**Chlamydomonas reinhardtii CHLRE_13g602650v5 – Rhodanese domain-containing protein**

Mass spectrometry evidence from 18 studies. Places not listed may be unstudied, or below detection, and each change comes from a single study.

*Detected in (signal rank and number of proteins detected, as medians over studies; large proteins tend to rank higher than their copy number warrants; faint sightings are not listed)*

cultured cells	rank 1300 of 2600 (15 studies, middle half 810 to 1600)

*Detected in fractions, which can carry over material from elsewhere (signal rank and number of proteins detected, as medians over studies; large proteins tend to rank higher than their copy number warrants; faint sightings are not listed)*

cultured cells, thylakoid membranes	rank 260 of 1300 (1 study)
cultured cells, thylakoids	rank 500 of 2200 (1 study)

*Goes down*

very low CO2 (24 h) vs high CO2, in wild type — Chlamydomonas reinhardtii CC-4349 cells grown photoautotrophically — 1.8× (n=6)

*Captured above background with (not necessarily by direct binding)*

uL5c-HA pull-down vs untagged control, both after 15 min at 40 °C — anti-HA pull-downs of plastid ribosomes (uL5c-HA) from Chlamydomonas reinhardtii CC-1690 cells vs anti-HA pull-downs from Chlamydomonas reinhardtii CC-1690 cells without HA-tagged protein — quantified only in L5-HA 15 min heat (n=3)
uL5c-HA pull-down vs untagged control, both after 180 min at 40 °C — anti-HA pull-downs of plastid ribosomes (uL5c-HA) from Chlamydomonas reinhardtii CC-1690 cells vs anti-HA pull-downs from Chlamydomonas reinhardtii CC-1690 cells without HA-tagged protein — 19× (n=3)